# NAC-A/B domain-containing protein (A0A5F9DPQ6) in Oryctolagus cuniculus

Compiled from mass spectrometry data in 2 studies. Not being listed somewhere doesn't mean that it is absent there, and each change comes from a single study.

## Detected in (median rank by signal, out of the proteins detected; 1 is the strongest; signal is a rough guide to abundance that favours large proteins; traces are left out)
* liver | #600 of 1100 (1 study)
* liver (Oryctolagus cuniculus with Rabbit haemorrhagic disease virus) | #750 of 1200 (1 study)
* heart left ventricle | #1900 of 4300 (1 study)